## LAMB1 Laminin subunit beta 1 in Chlorocebus sabaeus [A0A0D9RFW2]

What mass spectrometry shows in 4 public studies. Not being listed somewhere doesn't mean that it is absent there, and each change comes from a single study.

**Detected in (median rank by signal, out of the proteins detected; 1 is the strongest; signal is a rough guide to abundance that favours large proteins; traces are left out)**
  Vero E6 cells | rank 860 of 5100 (2 studies, 670 to 1000)
  Vero E6 cells (Chlorocebus sabaeus with Severe acute respiratory syndrome coronavirus 2) | rank 940 of 4400 (3 studies, 840 to 1200)
  COS-7 cells | rank 1800 of 7900 (1 study)

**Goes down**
  SARS-CoV-2 infection (24 h) vs mock, in Vero E6 African green monkey kidney cells: 1.3x (n=3)